Cby2 (Protein chibby homolog 2) in Rattus norvegicus [Q6AXV6]

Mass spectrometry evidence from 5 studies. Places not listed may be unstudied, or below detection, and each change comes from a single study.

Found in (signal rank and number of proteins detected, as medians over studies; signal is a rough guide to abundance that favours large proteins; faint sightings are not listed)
testis	#320 of 3000 (4 studies, 170 to 590)

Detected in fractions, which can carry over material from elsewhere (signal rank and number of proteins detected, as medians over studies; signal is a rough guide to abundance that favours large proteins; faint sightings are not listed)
spermatids, manchette	#23 of 1700 (1 study)

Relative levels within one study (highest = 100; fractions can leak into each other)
testis 100

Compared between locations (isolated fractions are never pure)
Rattus norvegicus | testis vs liver, both fresh frozen | quantified only in testis frozen (n=4)